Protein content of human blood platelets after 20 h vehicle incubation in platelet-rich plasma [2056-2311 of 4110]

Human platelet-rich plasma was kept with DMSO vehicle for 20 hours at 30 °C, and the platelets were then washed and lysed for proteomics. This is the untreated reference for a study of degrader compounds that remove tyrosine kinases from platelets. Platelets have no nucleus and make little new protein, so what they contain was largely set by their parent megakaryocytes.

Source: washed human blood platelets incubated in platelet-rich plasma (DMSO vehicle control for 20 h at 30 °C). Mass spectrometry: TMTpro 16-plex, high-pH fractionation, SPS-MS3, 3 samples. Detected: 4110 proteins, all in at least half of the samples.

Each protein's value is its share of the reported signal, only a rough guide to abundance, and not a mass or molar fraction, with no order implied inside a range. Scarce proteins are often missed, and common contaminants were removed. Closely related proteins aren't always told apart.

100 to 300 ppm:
{"gene name": "A0A2R8Y3M9", "protein name": "Group XIIA secretory phospholipase A2"}
{"gene name": "A8K9F4", "protein name": "Vacuolar protein sorting-associated protein 54"}
{"gene name": "ABLIM3", "protein name": "Actin-binding LIM protein 3"}
{"gene name": "ACP2", "protein name": "Lysosomal acid phosphatase"}
{"gene name": "ADRM1", "protein name": "Proteasomal ubiquitin receptor ADRM1"}
{"gene name": "AFAP1", "protein name": "Actin filament-associated protein 1"}
{"gene name": "AFM", "protein name": "Afamin"}
{"gene name": "ANXA1", "protein name": "Annexin A1"}
{"gene name": "ARAF", "protein name": "V-raf murine sarcoma 3611 viral oncogene-like protein isoform 2"}
{"gene name": "ARHGAP15", "protein name": "Rho GTPase-activating protein 15"}
{"gene name": "ARL1", "protein name": "ADP-ribosylation factor-like protein 1"}
{"gene name": "B2R6C4", "protein name": "Receptor expression-enhancing protein"}
{"gene name": "B2RE59", "protein name": "CCR4-NOT transcription complex subunit 9"}
{"gene name": "B4DEN6", "protein name": "cDNA FLJ55549, highly similar to 3-ketoacyl-CoA thiolase, peroxisomal"}
{"gene name": "B7Z475", "protein name": "cDNA FLJ55712, highly similar to F-box-like/WD repeat protein TBL1XR1"}
{"gene name": "BABAM2", "protein name": "BRISC and BRCA1-A complex member 2"}
{"gene name": "BAX", "protein name": "Apoptosis regulator BAX"}
{"gene name": "BPNT2", "protein name": "Golgi-resident adenosine 3',5'-bisphosphate 3'-phosphatase"}
{"gene name": "CD40", "protein name": "Tumor necrosis factor receptor superfamily member 5"}
{"gene name": "CLCN3", "protein name": "H(+)/Cl(-) exchange transporter 3"}
{"gene name": "CNPY4", "protein name": "Protein canopy homolog 4"}
{"gene name": "COPS8", "protein name": "COP9 signalosome complex subunit 8"}
{"gene name": "DAZAP1", "protein name": "DAZ associated protein 1 isoform 1"}
{"gene name": "DNAJB6", "protein name": "DnaJ homolog subfamily B member 6"}
{"gene name": "DNM3", "protein name": "Dynamin-3"}
{"gene name": "DOK2", "protein name": "Docking protein 2"}
{"gene name": "EIF2B3", "protein name": "Translation initiation factor eIF2B subunit gamma"}
{"gene name": "ERAF", "protein name": "Erythroid associated factor"}
{"gene name": "FAM91A1", "protein name": "Protein FAM91A1"}
{"gene name": "FCER1G", "protein name": "High affinity immunoglobulin epsilon receptor subunit gamma"}
{"gene name": "FPGT", "protein name": "Fucose-1-phosphate guanylyltransferase"}
{"gene name": "GCLM", "protein name": "Glutamate--cysteine ligase regulatory subunit"}
{"gene name": "GMDS", "protein name": "GDP-mannose 4,6 dehydratase"}
{"gene name": "GORASP1", "protein name": "Golgi reassembly-stacking protein 1"}
{"gene name": "hCG_38636", "protein name": "AP complex subunit beta"}
{"gene name": "HEL-S-304", "protein name": "6-phosphogluconolactonase"}
{"gene name": "HS1BP3", "protein name": "HCLS1-binding protein 3"}
{"gene name": "ITCH", "protein name": "E3 ubiquitin-protein ligase"}
{"gene name": "KIAA0427", "protein name": "KIAA0427, isoform CRA_a"}
{"gene name": "KIAA1109", "protein name": "Transmembrane protein KIAA1109"}
{"gene name": "LBP", "protein name": "Lipopolysaccharide-binding protein"}
{"gene name": "LY75", "protein name": "Lymphocyte antigen 75"}
{"gene name": "MAGT1", "protein name": "Dolichyl-diphosphooligosaccharide--protein glycosyltransferase subunit MAGT1"}
{"gene name": "MYO5A", "protein name": "Unconventional myosin-Va"}
{"gene name": "NAA16", "protein name": "N-alpha-acetyltransferase 16, NatA auxiliary subunit"}
{"gene name": "NDUFS4", "protein name": "NADH dehydrogenase [ubiquinone] iron-sulfur protein 4, mitochondrial"}
{"gene name": "NIF3L1", "protein name": "NIF3-like protein 1"}
{"gene name": "NPL", "protein name": "N-acetylneuraminate lyase"}
{"gene name": "NUBP1", "protein name": "Cytosolic Fe-S cluster assembly factor NUBP1"}
{"gene name": "NUMB", "protein name": "Numb homolog (Drosophila), isoform CRA_f"}
{"gene name": "OGFRL1", "protein name": "Opioid growth factor receptor-like protein 1"}
{"gene name": "PDZD8", "protein name": "PDZ domain-containing protein 8"}
{"gene name": "PIP5K1C", "protein name": "Phosphatidylinositol 4-phosphate 5-kinase type-1 gamma"}
{"gene name": "PLP2", "protein name": "Proteolipid protein 2"}
{"gene name": "PTDSS2", "protein name": "Phosphatidylserine synthase 2"}
{"gene name": "PTRHD1", "protein name": "Putative peptidyl-tRNA hydrolase PTRHD1"}
{"gene name": "QSCN6", "protein name": "Sulfhydryl oxidase"}
{"gene name": "RGCC", "protein name": "Regulator of cell cycle RGCC"}
{"gene name": "RILP", "protein name": "Rab-interacting lysosomal protein"}
{"gene name": "RNF214", "protein name": "RING finger protein 214"}
{"gene name": "SCPEP1", "protein name": "Retinoid-inducible serine carboxypeptidase"}
{"gene name": "SEC13", "protein name": "Protein SEC13 homolog"}
{"gene name": "SELENOF", "protein name": "Selenoprotein F"}
{"gene name": "SFXN3", "protein name": "Sidoreflexin"}
{"gene name": "SPG20", "protein name": "Spastic paraplegia 20 isoform 1"}
{"gene name": "TANK", "protein name": "TANK protein"}
{"gene name": "TOLLIP", "protein name": "TOLLIP protein"}
{"gene name": "TRAPPC9", "protein name": "Trafficking protein particle complex subunit 9"}
{"gene name": "TRIM56", "protein name": "E3 ubiquitin-protein ligase TRIM56"}
{"gene name": "TTC5", "protein name": "Tetratricopeptide repeat protein 5"}
{"gene name": "TTLL12", "protein name": "Tubulin tyrosine ligase-like family, member 12, isoform CRA_a"}
{"gene name": "TUT7", "protein name": "Terminal uridylyltransferase 7"}
{"gene name": "TXLNA", "protein name": "Alpha-taxilin"}
{"gene name": "USP12", "protein name": "Ubiquitin carboxyl-terminal hydrolase 12"}

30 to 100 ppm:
{"gene": "A0A140VJT0", "protein": "Serine/threonine-protein phosphatase 2A 55 kDa regulatory subunit B"}
{"gene": "A0A384NLC8", "protein": "Epididymis secretory sperm binding protein"}
{"gene": "A0A384P5U2", "protein": "Epididymis secretory sperm binding protein"}
{"gene": "A8K5G2", "protein": "Phosphatidylinositol-3,5-bisphosphate 3-phosphatase"}
{"gene": "A8K6V6", "protein": "N-acetylglucosamine-6-sulfatase"}
{"gene": "ABHD10", "protein": "Palmitoyl-protein thioesterase ABHD10, mitochondrial"}
{"gene": "ABHD12", "protein": "Lysophosphatidylserine lipase ABHD12"}
{"gene": "ACADS", "protein": "Acyl-Coenzyme A dehydrogenase, C-2 to C-3 short chain"}
{"gene": "ACOT8", "protein": "Acyl-coenzyme A thioesterase 8"}
{"gene": "ACP1", "protein": "Low molecular weight phosphotyrosine protein phosphatase"}
{"gene": "ACVR1", "protein": "Activin receptor type-1"}
{"gene": "ADPRH", "protein": "ADP-ribosylhydrolase ARH1"}
{"gene": "AKT1S1", "protein": "AKT1 substrate 1 (Proline-rich), isoform CRA_a"}
{"gene": "ALDH5A1", "protein": "Succinate-semialdehyde dehydrogenase"}
{"gene": "ANXA6", "protein": "Annexin"}
{"gene": "ATP6V1D", "protein": "V-type proton ATPase subunit D"}
{"gene": "B2R4Q7", "protein": "Mitochondrial pyruvate carrier"}
{"gene": "B2R6A0", "protein": "cDNA, FLJ92856, highly similar to Homo sapiens protein kinase, AMP-activated, beta 1 non-catalytic subunit (PRKAB1), mRNA"}
{"gene": "B2RBN7", "protein": "cDNA, FLJ95607, highly similar to Homo sapiens breast carcinoma amplified sequence 3 (BCAS3), mRNA"}
{"gene": "B2RD30", "protein": "cDNA, FLJ96431"}
{"gene": "B3GNT2", "protein": "N-acetyllactosaminide beta-1,3-N-acetylglucosaminyltransferase 2"}
{"gene": "B4DL07", "protein": "cDNA FLJ53353, highly similar to ATP-binding cassette sub-family D member 3"}
{"gene": "B4E183", "protein": "cDNA FLJ58663, moderately similar to P2Y purinoceptor 12"}
{"gene": "BAG1", "protein": "BAG family molecular chaperone regulator 1"}
{"gene": "BCAT2", "protein": "Branched-chain-amino-acid aminotransferase"}
{"gene": "BLTP3A", "protein": "Bridge-like lipid transfer protein family member 3A"}
{"gene": "BTN3A1", "protein": "Butyrophilin subfamily 3 member A1"}
{"gene": "C15orf24", "protein": "ER membrane protein complex subunit 7"}
{"gene": "C2orf88", "protein": "Small membrane A-kinase anchor protein"}
{"gene": "C7orf25", "protein": "UPF0415 protein C7orf25"}
{"gene": "CCDC90B", "protein": "Coiled-coil domain-containing protein 90B, mitochondrial"}
{"gene": "CHMP1A", "protein": "Charged multivesicular body protein 1a"}
{"gene": "CHMP4B", "protein": "Charged multivesicular body protein 4b"}
{"gene": "CMTM6", "protein": "CKLF-like MARVEL transmembrane domain-containing protein 6"}
{"gene": "COG3", "protein": "Conserved oligomeric Golgi complex subunit 3"}
{"gene": "COMMD10", "protein": "COMM domain containing 10, isoform CRA_b"}
{"gene": "COMMD3-BMI1", "protein": "COMMD3-BMI1 readthrough"}
{"gene": "COMMD4", "protein": "COMM domain-containing protein 4"}
{"gene": "CRACR2A", "protein": "EF-hand calcium-binding domain-containing protein 4B"}
{"gene": "CTBP1", "protein": "C-terminal-binding protein 1"}
{"gene": "DBI", "protein": "Acyl-CoA-binding protein"}
{"gene": "DCXR", "protein": "L-xylulose reductase"}
{"gene": "DGKZ", "protein": "Diacylglycerol kinase zeta"}
{"gene": "DGUOK", "protein": "Deoxyguanosine kinase, mitochondrial"}
{"gene": "DLGAP4", "protein": "Disks large-associated protein 4"}
{"gene": "DUSP23", "protein": "Dual specificity protein phosphatase 23"}
{"gene": "EFHD2", "protein": "EF-hand domain family, member D2, isoform CRA_a"}
{"gene": "EIF4H", "protein": "Eukaryotic translation initiation factor 4H"}
{"gene": "ENPP4", "protein": "Bis(5'-adenosyl)-triphosphatase ENPP4"}
{"gene": "EVI5L", "protein": "EVI5-like protein"}
{"gene": "FAF2", "protein": "FAS-associated factor 2"}
{"gene": "FAHD2A", "protein": "Oxaloacetate tautomerase FAHD2A, mitochondrial"}
{"gene": "FAM3C", "protein": "Protein FAM3C"}
{"gene": "FEZ2", "protein": "Fasciculation and elongation protein zeta 2 (Zygin II)"}
{"gene": "FLII", "protein": "Protein flightless-1 homolog"}
{"gene": "FLJ00385", "protein": "FLJ00385 protein"}
{"gene": "FNTA", "protein": "Farnesyltransferase, CAAX box, alpha, isoform CRA_a"}
{"gene": "GALK1", "protein": "Galactokinase"}
{"gene": "GALK2", "protein": "N-acetylgalactosamine kinase"}
{"gene": "GCC1", "protein": "GRIP and coiled-coil domain containing 1"}
{"gene": "GGT1", "protein": "Glutathione hydrolase 1 proenzyme"}
{"gene": "GID8", "protein": "Glucose-induced degradation protein 8 homolog"}
{"gene": "GOLIM4", "protein": "Golgi integral membrane protein 4"}
{"gene": "GUK1", "protein": "Guanylate kinase"}
{"gene": "HAGH", "protein": "Hydroxyacylglutathione hydrolase, mitochondrial"}
{"gene": "hCG_1995540", "protein": "Ras-related protein Rab-4"}
{"gene": "HEL-S-153w", "protein": "Alpha-1-acid glycoprotein"}
{"gene": "HLA-B", "protein": "HLA class I histocompatibility antigen, B alpha chain"}
{"gene": "HM13", "protein": "Signal peptide peptidase"}
{"gene": "HNRNPA3", "protein": "Heterogeneous nuclear ribonucleoprotein A3"}
{"gene": "HNRNPD", "protein": "Heterogeneous nuclear ribonucleoprotein D0"}
{"gene": "HNRNPDL", "protein": "Heterogeneous nuclear ribonucleoprotein D-like"}
{"gene": "HSDL1", "protein": "Inactive hydroxysteroid dehydrogenase-like protein 1"}
{"gene": "HTRA2", "protein": "Serine protease HTRA2, mitochondrial"}
{"gene": "HZGJ", "protein": "Dynein axonemal assembly factor 10"}
{"gene": "IFIT5", "protein": "Interferon-induced protein with tetratricopeptide repeats 5"}
{"gene": "IKBIP", "protein": "Inhibitor of nuclear factor kappa-B kinase-interacting protein"}
{"gene": "IL17RA", "protein": "Interleukin-17 receptor A"}
{"gene": "ISCU", "protein": "Iron-sulfur cluster assembly enzyme ISCU, mitochondrial"}
{"gene": "ISOC1", "protein": "Isochorismatase domain-containing protein 1"}
{"gene": "LACTB", "protein": "Serine beta-lactamase-like protein LACTB, mitochondrial"}
{"gene": "LAMTOR1", "protein": "Ragulator complex protein LAMTOR1"}
{"gene": "LAMTOR5", "protein": "Late endosomal/lysosomal adaptor and MAPK and MTOR activator 5"}
{"gene": "LANCL2", "protein": "LanC-like protein 2"}
{"gene": "LAT", "protein": "Linker for activation of T-cells family member 1"}
{"gene": "LHFPL2", "protein": "LHFPL tetraspan subfamily member 2 protein"}
{"gene": "LNPK", "protein": "Endoplasmic reticulum junction formation protein lunapark"}
{"gene": "LRCH4", "protein": "Leucine-rich repeat and calponin homology domain-containing protein 4"}
{"gene": "LRRC32", "protein": "Transforming growth factor beta activator LRRC32"}
{"gene": "LXN", "protein": "Latexin"}
{"gene": "MAP3K7", "protein": "Mitogen-activated protein kinase kinase kinase 7"}
{"gene": "MAPK3", "protein": "Mitogen-activated protein kinase 3"}
{"gene": "MAPK9", "protein": "Stress-activated protein kinase JNK"}
{"gene": "MGAT4B", "protein": "Alpha-1,3-mannosyl-glycoprotein 4-beta-N-acetylglucosaminyltransferase B"}
{"gene": "MICU2", "protein": "Calcium uptake protein 2, mitochondrial"}
{"gene": "MINDY3", "protein": "Ubiquitin carboxyl-terminal hydrolase MINDY-3"}
{"gene": "MINPP1", "protein": "Multiple inositol polyphosphate phosphatase 1"}
{"gene": "MIX23", "protein": "Coiled-coil domain-containing protein 58"}
{"gene": "MPDU1", "protein": "Mannose-P-dolichol utilization defect 1 protein"}
{"gene": "MRE11", "protein": "Double-strand break repair protein MRE11"}
{"gene": "MRRF", "protein": "Ribosome-recycling factor, mitochondrial"}
{"gene": "MYG1", "protein": "MYG1 exonuclease"}
{"gene": "NAA10", "protein": "N-alpha-acetyltransferase 10"}
{"gene": "NDOR1", "protein": "NADPH-dependent diflavin oxidoreductase 1"}
{"gene": "NDUFA13", "protein": "NADH dehydrogenase [ubiquinone] 1 alpha subcomplex subunit 13"}
{"gene": "NECAP2", "protein": "Adaptin ear-binding coat-associated protein 2"}
{"gene": "NECTIN2", "protein": "Nectin-2"}
{"gene": "NGLY1", "protein": "Peptide-N(4)-(N-acetyl-beta-glucosaminyl)asparagine amidase"}
{"gene": "NRAS", "protein": "GTPase NRas"}
{"gene": "NRBF2", "protein": "Nuclear receptor-binding factor 2"}
{"gene": "NT5C2", "protein": "Cytosolic purine 5'-nucleotidase"}
{"gene": "P3H1", "protein": "Prolyl 3-hydroxylase 1"}
{"gene": "PCNP", "protein": "PEST proteolytic signal-containing nuclear protein"}
{"gene": "PDE12", "protein": "2',5'-phosphodiesterase 12"}
{"gene": "PDGFA", "protein": "Platelet-derived growth factor subunit A"}
{"gene": "PEAR1", "protein": "Platelet endothelial aggregation receptor 1"}
{"gene": "PGP", "protein": "Glycerol-3-phosphate phosphatase"}
{"gene": "PHKB", "protein": "Phosphorylase b kinase regulatory subunit beta"}
{"gene": "PIK3C3", "protein": "Phosphatidylinositol 3-kinase catalytic subunit type 3"}
{"gene": "PIK3R6", "protein": "Phosphoinositide 3-kinase regulatory subunit 6"}
{"gene": "PLTP", "protein": "Phospholipid transfer protein"}
{"gene": "PMVK", "protein": "Phosphomevalonate kinase"}
{"gene": "PPA2", "protein": "Inorganic diphosphatase"}
{"gene": "PPFIBP1", "protein": "Liprin-beta-1"}
{"gene": "PPP2R5E", "protein": "PPP2R5E protein"}
{"gene": "PRKD2", "protein": "Serine/threonine-protein kinase D2"}
{"gene": "PSMA3", "protein": "Proteasome subunit alpha type-3"}
{"gene": "PSMB1", "protein": "Proteasome subunit beta type-1"}
{"gene": "PSMD7", "protein": "26S proteasome non-ATPase regulatory subunit 7"}
{"gene": "Q59E97", "protein": "Galectin"}
{"gene": "Q7Z4W7", "protein": "Ras-related protein Rab"}
{"gene": "Q8TBT6", "protein": "Cytochrome c1, heme protein, mitochondrial"}
{"gene": "RBM12", "protein": "RNA-binding protein 12"}
{"gene": "RCN2", "protein": "Reticulocalbin-2"}
{"gene": "REPS1", "protein": "RalBP1-associated Eps domain-containing protein 1"}
{"gene": "RNF11", "protein": "RING finger protein 11"}
{"gene": "RPS2", "protein": "40S ribosomal protein S2"}
{"gene": "S100A8", "protein": "Protein S100-A8"}
{"gene": "SARS2", "protein": "Seryl-tRNA synthetase"}
{"gene": "SCAMP1", "protein": "Secretory carrier-associated membrane protein 1"}
{"gene": "SDF2", "protein": "SDF2 protein"}
{"gene": "SELENOP", "protein": "Selenoprotein P"}
{"gene": "SFXN1", "protein": "Sideroflexin-1"}
{"gene": "SH3BP1", "protein": "SH3 domain-binding protein 1"}
{"gene": "SHC1", "protein": "SHC-transforming protein 1"}
{"gene": "SHOC2", "protein": "Leucine-rich repeat protein SHOC-2"}
{"gene": "SLA2", "protein": "Src-like-adapter 2"}
{"gene": "SLC18A2", "protein": "Synaptic vesicular amine transporter"}
{"gene": "SLC25A10", "protein": "Solute carrier family 25 (Mitochondrial carrier dicarboxylate transporter), member 10, isoform CRA_a"}
{"gene": "SLC25A20", "protein": "Mitochondrial carnitine/acylcarnitine carrier protein"}
{"gene": "SLC35A4", "protein": "SLC35A4 upstream open reading frame protein"}
{"gene": "SNX29", "protein": "Sorting nexin-29"}
{"gene": "SNX3", "protein": "Sorting nexin-3"}
{"gene": "SNX4", "protein": "Sorting nexin-4"}
{"gene": "SORT1", "protein": "Sortilin"}
{"gene": "SPG21", "protein": "Maspardin"}
{"gene": "SPN", "protein": "Leukosialin"}
{"gene": "SRA1", "protein": "Steroid receptor RNA activator 1"}
{"gene": "SSB", "protein": "Autoantigen La"}
{"gene": "STON1-GTF2A1L", "protein": "STON1-GTF2A1L readthrough"}
{"gene": "SURF1", "protein": "SURF1-like protein"}
{"gene": "TBCB", "protein": "Tubulin-folding cofactor B"}
{"gene": "TMEM40", "protein": "Transmembrane protein 40"}
{"gene": "TNXB", "protein": "Tenascin-X"}
{"gene": "TPD52", "protein": "Tumor protein D52"}
{"gene": "TRAF2", "protein": "TNF receptor-associated factor"}
{"gene": "TRAFD1", "protein": "TRAF-type zinc finger domain-containing protein 1"}
{"gene": "TRAPPC10", "protein": "Trafficking protein particle complex subunit 10"}
{"gene": "TRIM40", "protein": "E3 ubiquitin ligase TRIM40"}
{"gene": "TRIP13", "protein": "Pachytene checkpoint protein 2 homolog"}
{"gene": "TUBG1", "protein": "Tubulin gamma-1 chain"}
{"gene": "TUBGCP4", "protein": "Gamma-tubulin complex component 4"}
{"gene": "UBE2F", "protein": "NEDD8-conjugating enzyme UBE2F"}
{"gene": "UBE2H", "protein": "Ubiquitin-conjugating enzyme E2 H"}
{"gene": "UBE2L6", "protein": "Ubiquitin/ISG15-conjugating enzyme E2 L6"}
{"gene": "UBE4A", "protein": "Ubiquitin conjugation factor E4 A"}
{"gene": "UQCR10", "protein": "Cytochrome b-c1 complex subunit 9"}
{"gene": "UQCRB", "protein": "Cytochrome b-c1 complex subunit 7"}
{"gene": "VKORC1L1", "protein": "Vitamin-K-epoxide reductase (warfarin-sensitive)"}
{"gene": "VTN", "protein": "Vitronectin"}
{"gene": "WDR45B", "protein": "WD repeat domain phosphoinositide-interacting protein 3"}
{"gene": "WDR48", "protein": "WD repeat-containing protein 48"}